Note:Similar to MYO1 Myosin-1 (Yarrowia lipolytica (strain CLIB 122 / E 150)) (MYO1), Yarrowia lipolytica [YALI_ATCC20460_E000970.1]

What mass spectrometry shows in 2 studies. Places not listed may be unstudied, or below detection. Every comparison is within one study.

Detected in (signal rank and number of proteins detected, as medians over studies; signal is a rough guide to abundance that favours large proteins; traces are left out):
- cultured cells [no. 590 of 4300 (2 studies, 400 to 790)]

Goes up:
- 29 h vs 8 h, in Yarrowia lipolytica W29 cells in a time-course culture: 1.4-fold (n=2)
- 50 h vs 8 h, in Yarrowia lipolytica W29 cells in a time-course culture: 1.7-fold (n=3)